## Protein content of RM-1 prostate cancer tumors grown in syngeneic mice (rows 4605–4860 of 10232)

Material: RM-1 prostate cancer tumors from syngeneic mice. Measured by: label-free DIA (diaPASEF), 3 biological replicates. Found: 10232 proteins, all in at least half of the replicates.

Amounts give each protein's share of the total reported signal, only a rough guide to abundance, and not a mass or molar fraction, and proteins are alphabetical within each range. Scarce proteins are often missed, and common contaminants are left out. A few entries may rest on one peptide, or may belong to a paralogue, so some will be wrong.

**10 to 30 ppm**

| Gene | Protein id | Protein |
| --- | --- | --- |
| Abhd10 | Q6PE15 | Palmitoyl-protein thioesterase ABHD10, mitochondrial |
| Acad11 | Q80XL6 | Acyl-CoA dehydrogenase family member 11 |
| Acy3 | Q91XE4 | N-acyl-aromatic-L-amino acid amidohydrolase (carboxylate-forming) |
| Adprs | Q8CG72 | ADP-ribosylhydrolase ARH3 |
| Adss1 | P28650 | Adenylosuccinate synthetase isozyme 1 |
| Ahsa2 | Q8N9S3 | Activator of 90 kDa heat shock protein ATPase homolog 2 |
| Alg3 | Q8K2A8 | Dol-P-Man:Man(5)GlcNAc(2)-PP-Dol alpha-1,3-mannosyltransferase |
| Arhgap5 | P97393 | Rho GTPase-activating protein 5 |
| Arid2 | E9Q7E2 | AT-rich interactive domain-containing protein 2 |
| Armh3 | Q6PD19 | Armadillo-like helical domain-containing protein 3 |
| As3mt | Q91WU5 | Arsenite methyltransferase |
| Asap1 | Q9QWY8 | Arf-GAP with SH3 domain, ANK repeat and PH domain-containing protein 1 |
| Atg5 | Q99J83 | Autophagy protein 5 |
| Atp11a | P98197 | Phospholipid-transporting ATPase IH |
| Brat1 | Q8C3R1 | Integrator complex assembly factor BRAT1 |
| Brd3 | Q8K2F0 | Bromodomain-containing protein 3 |
| Brd8 | Q8R3B7 | Bromodomain-containing protein 8 |
| Camk2a | P11798 | Calcium/calmodulin-dependent protein kinase type II subunit alpha |
| Capn15 | Q9JLG8 | Calpain-15 |
| Cc2d1a | Q8K1A6 | Coiled-coil and C2 domain-containing protein 1A |
| Ccdc50 | Q810U5 | Coiled-coil domain-containing protein 50 |
| Ccdc59 | Q8R2N0 | Thyroid transcription factor 1-associated protein 26 |
| Cd177 | Q8R2S8 | CD177 antigen |
| Cd69 | P37217 | Early activation antigen CD69 |
| Cd99 | Q8VCN6 | CD99 antigen |
| Cdc34 | Q8CFI2 | Ubiquitin-conjugating enzyme E2 R1 |
| Cdkn1b | P46414 | Cyclin-dependent kinase inhibitor 1B |
| Cenpv | Q9CXS4 | Centromere protein V |
| Cep63 | Q3UPP8 | Centrosomal protein of 63 kDa |
| Cetn3 | O35648 | Centrin-3 |
| Cfap58 | B2RW38 | Cilia- and flagella-associated protein 58 |
| Chchd1 | Q9CQA6 | Small ribosomal subunit protein mS37 |
| Chkb | O55229 | Choline/ethanolamine kinase |
| Chmp6 | P0C0A3 | Charged multivesicular body protein 6 |
| Chtf18 | Q8BIW9 | Chromosome transmission fidelity protein 18 homolog |
| Ciao3 | Q7TMW6 | Cytosolic iron-sulfur assembly component 3 |
| Cip2a | Q8BWY9 | Protein CIP2A |
| Clasp2 | Q8BRT1 | CLIP-associating protein 2 |
| Clec10a | P49300 | C-type lectin domain family 10 member A |
| Cnot11 | Q9CWN7 | CCR4-NOT transcription complex subunit 11 |
| Cog3 | Q8CI04 | Conserved oligomeric Golgi complex subunit 3 |
| Col11a1 | Q61245 | Collagen alpha-1(XI) chain |
| Commd9 | Q8K2Q0 | COMM domain-containing protein 9 |
| Cox19 | Q8K0C8 | Cytochrome c oxidase assembly protein COX19 |
| Cpped1 | Q8BFS6 | Serine/threonine-protein phosphatase CPPED1 |
| Csrp2 | P97314 | Cysteine and glycine-rich protein 2 |
| Ctdspl2 | Q8BG15 | CTD small phosphatase-like protein 2 |
| Dck | P43346 | Deoxycytidine kinase |
| Dcun1d5 | Q9CXV9 | DCN1-like protein 5 |
| Dera | Q91YP3 | Deoxyribose-phosphate aldolase |
| Dhps | Q3TXU5 | Deoxyhypusine synthase |
| Dhx33 | Q80VY9 | ATP-dependent RNA helicase DHX33 |
| Dip2b | Q3UH60 | Disco-interacting protein 2 homolog B |
| Dock2 | Q8C3J5 | Dedicator of cytokinesis protein 2 |
| Echdc1 | Q9D9V3 | Ethylmalonyl-CoA decarboxylase |
| Egln1 | Q91YE3 | Egl nine homolog 1 |
| Ehmt1 | Q5DW34 | Histone-lysine N-methyltransferase EHMT1 |
| Elp5 | Q99L85 | Elongator complex protein 5 |
| Epb42 | P49222 | Protein 4.2 |
| Epha2 | Q03145 | Ephrin type-A receptor 2 |
| Exd2 | Q8VEG4 | Exonuclease 3'-5' domain-containing protein 2 |
| Exosc5 | Q9CRA8 | Exosome complex component RRP46 |
| F11r | O88792 | Junctional adhesion molecule A |
| Fam114a1 | Q9D281 | Protein Noxp20 |
| Fam20a | Q8CID3 | Pseudokinase FAM20A |
| Fam76b | Q80XP8 | Protein FAM76B |
| Farp2 | Q91VS8 | FERM, ARHGEF and pleckstrin domain-containing protein 2 |
| Fbxo4 | Q8CHQ0 | F-box only protein 4 |
| Fmo5 | P97872 | Flavin-containing monooxygenase 5 |
| Fosl1 | P48755 | Fos-related antigen 1 |
| Foxk2 | Q3UCQ1 | Forkhead box protein K2 |
| Frmd4a | Q8BIE6 | FERM domain-containing protein 4A |
| Gcc1 | Q9D4H2 | GRIP and coiled-coil domain-containing protein 1 |
| Gclc | P97494 | Glutamate--cysteine ligase catalytic subunit |
| Gfm2 | Q8R2Q4 | Ribosome-releasing factor 2, mitochondrial |
| Ghdc | Q99J23 | GH3 domain-containing protein |
| Gmeb2 | P58929 | Glucocorticoid modulatory element-binding protein 2 |
| Gne | Q91WG8 | Bifunctional UDP-N-acetylglucosamine 2-epimerase/N-acetylmannosamine kinase |
| Golm2 | Q6P2L7 | Protein GOLM2 |
| Gpr107 | Q8BUV8 | Protein GPR107 |
| Gramd1a | Q8VEF1 | Protein Aster-A |
| H1-2 | P15864 | Histone H1.2 |
| Hectd3 | Q3U487 | E3 ubiquitin-protein ligase HECTD3 |
| Helb | Q6NVF4 | DNA helicase B |
| Hmmr | Q00547 | Hyaluronan mediated motility receptor |
| Htt | P42859 | Huntingtin |
| Ifi203 | O35368 | Interferon-activable protein 203 |
| Ighg2a | P01865 | Immunoglobulin heavy constant gamma 2A |
| Igsf8 | Q8R366 | Immunoglobulin superfamily member 8 |
| Ikbkg | O88522 | NF-kappa-B essential modulator |
| Il16 | O54824 | Pro-interleukin-16 |
| Inhca | Q9DBD0 | Inhibitor of carbonic anhydrase |
| Ipo8 | Q7TMY7 | Importin-8 |
| Itfg1 | Q99KW9 | T-cell immunomodulatory protein |
| Itgb7 | P26011 | Integrin beta-7 |
| Jpt2 | Q6PGH2 | Jupiter microtubule associated homolog 2 |
| Kdm2a | P59997 | Lysine-specific demethylase 2A |
| Kgd4 | Q9CQX8 | Alpha-ketoglutarate dehydrogenase component 4 |
| Kif4 | P33174 | Chromosome-associated kinesin KIF4 |
| Kifbp | Q6ZPU9 | KIF-binding protein |
| Kin | Q8K339 | DNA/RNA-binding protein KIN17 |
| Klra4 | Q60651 | Killer cell lectin-like receptor 4 |
| Knop1 | Q9Z2Q2 | Lysine-rich nucleolar protein 1 |
| Lamb3 | Q61087 | Laminin subunit beta-3 |
| Lias | Q99M04 | Lipoyl synthase, mitochondrial |
| Loxl3 | Q9Z175 | Lysyl oxidase homolog 3 |
| Lrch1 | P62046 | Leucine-rich repeat and calponin homology domain-containing protein 1 |
| Ltbp3 | Q61810 | Latent-transforming growth factor beta-binding protein 3 |
| Ltv1 | Q6NSQ7 | Protein LTV1 homolog |
| Macroh2a2 | Q8CCK0 | Core histone macro-H2A.2 |
| Mad2l1bp | Q9DCX1 | MAD2L1-binding protein |
| Maip1 | Q8BHE8 | m-AAA protease-interacting protein 1, mitochondrial |
| Map2k6 | P70236 | Dual specificity mitogen-activated protein kinase kinase 6 |
| Map3k2 | Q61083 | Mitogen-activated protein kinase kinase kinase 2 |
| Mau2 | Q9D2X5 | MAU2 chromatid cohesion factor homolog |
| Max | P28574 | Protein max |
| Me3 | Q8BMF3 | NADP-dependent malic enzyme, mitochondrial |
| Meaf6 | Q2VPQ9 | Chromatin modification-related protein MEAF6 |
| Med25 | Q8VCB2 | Mediator of RNA polymerase II transcription subunit 25 |
| Men1 | O88559 | Menin |
| Mgll | O35678 | Monoglyceride lipase |
| Mier1 | Q5UAK0 | Mesoderm induction early response protein 1 |
| Mios | Q8VE19 | GATOR2 complex protein MIOS |
| Mlf2 | Q99KX1 | Myeloid leukemia factor 2 |
| Mmp9 | P41245 | Matrix metalloproteinase-9 |
| Mnat1 | P51949 | CDK-activating kinase assembly factor MAT1 |
| Mpz | P27573 | Myelin protein P0 |
| Mrm1 | Q99J25 | rRNA methyltransferase 1, mitochondrial |
| Mtarc1 | Q9CW42 | Mitochondrial amidoxime-reducing component 1 |
| Myh7b | A2AQP0 | Myosin-7B |
| Ndfip1 | Q8R0W6 | NEDD4 family-interacting protein 1 |
| Nmnat1 | Q9EPA7 | Nicotinamide/nicotinic acid mononucleotide adenylyltransferase 1 |
| Nop9 | Q8BMC4 | Nucleolar protein 9 |
| Nr3c1 | P06537 | Glucocorticoid receptor |
| Nsrp1 | Q5NCR9 | Nuclear speckle splicing regulatory protein 1 |
| Nt5dc1 | Q8C5P5 | 5'-nucleotidase domain-containing protein 1 |
| Ntan1 | Q64311 | Protein N-terminal asparagine amidohydrolase |
| Numbl | O08919 | Numb-like protein |
| Oma1 | Q9D8H7 | Metalloendopeptidase OMA1, mitochondrial |
| Otud7b | B2RUR8 | OTU domain-containing protein 7B |
| Pacsin3 | Q99JB8 | Protein kinase C and casein kinase II substrate protein 3 |
| Pank2 | Q7M753 | Pantothenate kinase 2, mitochondrial |
| Pcnx4 | Q3UVY5 | Pecanex-like protein 4 |
| Pcyt1a | P49586 | Choline-phosphate cytidylyltransferase A |
| Pecam1 | Q08481 | Platelet endothelial cell adhesion molecule |
| Pf4 | Q9Z126 | Platelet factor 4 |
| Phactr4 | Q501J7 | Phosphatase and actin regulator 4 |
| Phrf1 | A6H619 | PHD and RING finger domain-containing protein 1 |
| Phykpl | Q8R1K4 | 5-phosphohydroxy-L-lysine phospho-lyase |
| Pigb | Q9JJQ0 | GPI alpha-1,2-mannosyltransferase 3 |
| Pik3ca | P42337 | Phosphatidylinositol 4,5-bisphosphate 3-kinase catalytic subunit alpha isoform |
| Pik3r1 | P26450 | Phosphatidylinositol 3-kinase regulatory subunit alpha |
| Pip4p1 | Q3TWL2 | Type 1 phosphatidylinositol 4,5-bisphosphate 4-phosphatase |
| Pitpnc1 | Q8K4R4 | Cytoplasmic phosphatidylinositol transfer protein 1 |
| Polb | Q8K409 | DNA polymerase beta |
| Polr1d | P97304 | DNA-directed RNA polymerases I and III subunit RPAC2 |
| Pphln1 | Q8K2H1 | Periphilin-1 |
| Prim2 | P33610 | DNA primase large subunit |
| Prkd2 | Q8BZ03 | Serine/threonine-protein kinase D2 |
| Qrsl1 | Q9CZN8 | Glutamyl-tRNA(Gln) amidotransferase subunit A, mitochondrial |
| Rab27a | Q9ERI2 | Ras-related protein Rab-27A |
| Rab9b | Q8BHH2 | Ras-related protein Rab-9B |
| Rabgap1l | A6H6A9 | Rab GTPase-activating protein 1-like |
| Ralgapb | Q8BQZ4 | Ral GTPase-activating protein subunit beta |
| Rbfa | Q6P3B9 | Putative ribosome-binding factor A, mitochondrial |
| Rcbtb2 | Q99LJ7 | RCC1 and BTB domain-containing protein 2 |
| Reep3 | Q99KK1 | Receptor expression-enhancing protein 3 |
| Rhoq | Q8R527 | Rho-related GTP-binding protein RhoQ |
| Riox1 | Q9JJF3 | Ribosomal oxygenase 1 |
| Rnaseh2a | Q9CWY8 | Ribonuclease H2 subunit A |
| Rrm2b | Q6PEE3 | Ribonucleoside-diphosphate reductase subunit M2 B |
| Rrp7a | Q9D1C9 | Ribosomal RNA-processing protein 7 homolog A |
| Runx2 | Q08775 | Runt-related transcription factor 2 |
| Samd4a | Q8CBY1 | Protein Smaug homolog 1 |
| Sap30l | Q5SQF8 | Histone deacetylase complex subunit SAP30L |
| Sars2 | Q9JJL8 | Serine--tRNA ligase, mitochondrial |
| Sc5d | O88822 | Lathosterol oxidase |
| Sdc1 | P18828 | Syndecan-1 |
| Sema4c | Q64151 | Semaphorin-4C |
| Sestd1 | Q80UK0 | SEC14 domain and spectrin repeat-containing protein 1 |
| Sipa1l2 | Q80TE4 | Signal-induced proliferation-associated 1-like protein 2 |
| Slc2a3 | P32037 | Solute carrier family 2, facilitated glucose transporter member 3 |
| Slc30a6 | Q8BJM5 | Zinc transporter 6 |
| Slc35c1 | Q8BLX4 | GDP-fucose transporter 1 |
| Slc39a6 | Q8C145 | Zinc transporter ZIP6 |
| Slfn1 | Q9Z0I7 | Schlafen family member 1 |
| Slu7 | Q8BHJ9 | Pre-mRNA-splicing factor SLU7 |
| Smarcad1 | Q04692 | SWI/SNF-related matrix-associated actin-dependent regulator of chromatin subfamily A containing DEAD/H box 1 |
| Smarcd1 | Q61466 | SWI/SNF-related matrix-associated actin-dependent regulator of chromatin subfamily D member 1 |
| Smarcd3 | Q6P9Z1 | SWI/SNF-related matrix-associated actin-dependent regulator of chromatin subfamily D member 3 |
| Smim12 | Q78RX3 | Small integral membrane protein 12 |
| Smyd2 | Q8R5A0 | N-lysine methyltransferase SMYD2 |
| Snap47 | Q8R570 | Synaptosomal-associated protein 47 |
| Snf8 | Q9CZ28 | Vacuolar-sorting protein SNF8 |
| Stk38 | Q91VJ4 | Serine/threonine-protein kinase 38 |
| Stk38l | Q7TSE6 | Serine/threonine-protein kinase 38-like |
| Surf2 | P09926 | Surfeit locus protein 2 |
| Syne1 | Q6ZWR6 | Nesprin-1 |
| Tab1 | Q8CF89 | TGF-beta-activated kinase 1 and MAP3K7-binding protein 1 |
| Tada3 | Q8R0L9 | Transcriptional adapter 3 |
| Taf12 | Q8VE65 | Transcription initiation factor TFIID subunit 12 |
| Taf5l | Q91WQ5 | TAF5-like RNA polymerase II p300/CBP-associated factor-associated factor 65 kDa subunit 5L |
| Taf6l | Q8R2K4 | TAF6-like RNA polymerase II p300/CBP-associated factor-associated factor 65 kDa subunit 6L |
| Tagln | P37804 | Transgelin |
| Tasor | Q69ZR9 | Protein TASOR |
| Tatdn1 | Q6P8M1 | Deoxyribonuclease TATDN1 |
| Tcof1 | O08784 | Treacle protein |
| Tdrd7 | Q8K1H1 | Tudor domain-containing protein 7 |
| Ten1 | Q9D7K2 | CST complex subunit TEN1 |
| Tfe3 | Q64092 | Transcription factor E3 |
| Thbs3 | Q05895 | Thrombospondin-3 |
| Thtpa | Q8JZL3 | Thiamine-triphosphatase |
| Timp2 | P25785 | Metalloproteinase inhibitor 2 |
| Tkfc | Q8VC30 | Triokinase/FMN cyclase |
| Tle3 | Q08122 | Transducin-like enhancer protein 3 |
| Tmem106a | Q8VC04 | Transmembrane protein 106A |
| Tmem168 | Q91VX9 | Transmembrane protein 168 |
| Tmem19 | Q91W52 | Transmembrane protein 19 |
| Tmf1 | B9EKI3 | TATA element modulatory factor |
| Tnfaip8 | Q921Z5 | Tumor necrosis factor alpha-induced protein 8 |
| Tnip1 | Q9WUU8 | TNFAIP3-interacting protein 1 |
| Tnni1 | Q9WUZ5 | Troponin I, slow skeletal muscle |
| Top3b | Q9Z321 | DNA topoisomerase 3-beta-1 |
| Tor4a | Q8BH02 | Torsin-4A |
| Tp53 | P02340 | Cellular tumor antigen p53 |
| Tpx2 | A2APB8 | Targeting protein for Xklp2 |
| Trappc2l | Q9JME7 | Trafficking protein particle complex subunit 2-like protein |
| Trim12a | Q99PQ1 | Tripartite motif-containing protein 12A |
| Trim14 | Q8BVW3 | Tripartite motif-containing protein 14 |
| Trim21 | Q62191 | E3 ubiquitin-protein ligase TRIM21 |
| Trim32 | Q8CH72 | E3 ubiquitin-protein ligase TRIM32 |
| Trim59 | Q922Y2 | Tripartite motif-containing protein 59 |
| Ttpal | Q9D3D0 | Alpha-tocopherol transfer protein-like |
| Tvp23b | Q9D8T4 | Golgi apparatus membrane protein TVP23 homolog B |
| Txndc15 | Q6P6J9 | Thioredoxin domain-containing protein 15 |
| Ubxn6 | Q99PL6 | UBX domain-containing protein 6 |
| Uck1 | P52623 | Uridine-cytidine kinase 1 |
| Upf2 | A2AT37 | Regulator of nonsense transcripts 2 |
| Utp23 | Q9CX11 | rRNA-processing protein UTP23 homolog |
| Vma12 | Q5SYH2 | Vacuolar ATPase assembly protein VMA12 |
| Vps13c | Q8BX70 | Intermembrane lipid transfer protein VPS13C |
| Vps37b | Q8R0J7 | Vacuolar protein sorting-associated protein 37B |
| Vps53 | Q8CCB4 | Vacuolar protein sorting-associated protein 53 homolog |
| Vrk3 | Q8K3G5 | Serine/threonine-protein kinase VRK3 |
| Wdfy2 | Q8BUB4 | WD repeat and FYVE domain-containing protein 2 |
| Yeats4 | Q9CR11 | YEATS domain-containing protein 4 |
| Zbed6 | D2EAC2 | Zinc finger BED domain-containing protein 6 |
| Zc3h18 | Q0P678 | Zinc finger CCCH domain-containing protein 18 |
| Zc3h4 | Q6ZPZ3 | Zinc finger CCCH domain-containing protein 4 |
| Zdhhc20 | Q5Y5T1 | Palmitoyltransferase ZDHHC20 |
| Zdhhc5 | Q8VDZ4 | Palmitoyltransferase ZDHHC5 |
| Zfyve1 | Q810J8 | Zinc finger FYVE domain-containing protein 1 |
| Znf385a | Q8VD12 | Zinc finger protein 385A |
| Znf800 | Q0VEE6 | Zinc finger protein 800 |
| Znhit3 | Q9CQK1 | Zinc finger HIT domain-containing protein 3 |
| Znhit6 | Q3UFB2 | Box C/D snoRNA protein 1 |